Title: CHLRE_06g268800v5, Uncharacterized protein in Chlamydomonas reinhardtii

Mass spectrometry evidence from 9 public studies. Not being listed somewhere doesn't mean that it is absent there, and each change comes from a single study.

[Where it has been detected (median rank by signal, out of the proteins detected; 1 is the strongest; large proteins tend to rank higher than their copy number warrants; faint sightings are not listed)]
cultured cells; #1700 of 4400 (6 studies, 870 to 3400)

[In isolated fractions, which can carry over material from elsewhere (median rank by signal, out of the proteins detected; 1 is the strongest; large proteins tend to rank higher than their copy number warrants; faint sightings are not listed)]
cultured cells, extracellular vesicles; #75 of 1400 (1 study)
cilia; #290 of 1100 (1 study)

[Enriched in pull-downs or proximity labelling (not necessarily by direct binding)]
IFT172 968-C pull-down vs His-TEV protease control pull-down, in pull-downs with His-IFT172 C-terminal fragment (968-C) beads from solubilized flagella extract of Chlamydomonas reinhardtii vs pull-downs with His-TEV protease beads from solubilized flagella extract of Chlamydomonas reinhardtii: 2.7× (n=3, technical repeats)